**Vitis vinifera VIT_17s0000g03620 – 20 kDa chaperonin, chloroplastic**

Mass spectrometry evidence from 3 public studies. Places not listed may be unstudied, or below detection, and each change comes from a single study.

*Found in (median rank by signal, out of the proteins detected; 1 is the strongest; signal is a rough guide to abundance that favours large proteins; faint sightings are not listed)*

- leaf; #67 of 2900 (1 study)
- leaf petiole (Vitis vinifera with Grapevine red blotch virus); #81 of 4000 (1 study)
- leaf petiole; #80 of 3900 (1 study)
- leaf (Vitis vinifera with Grapevine red blotch virus); #71 of 3000 (1 study)
- young leaf; #130 of 2400 (1 study)
- young leaf (Vitis vinifera with Grapevine red blotch virus); #130 of 2400 (1 study)
- berry mesocarp; #140 of 1400 (1 study)
- berry skin (Vitis vinifera with Vitis labrusca); #190 of 820 (1 study)
- berry skin (Vitis vinifera with Vitis berlandieri with Vitis riparia); #270 of 1000 (1 study)
- berry skin; #340 of 1000 (1 study)

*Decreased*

- veraison vs pre-veraison, in berry mesocarp of Niagara Rosada grapevine: 2× (n=3)
- post-veraison vs pre-veraison, in berry mesocarp of Niagara Rosada grapevine: 2.5× (n=3)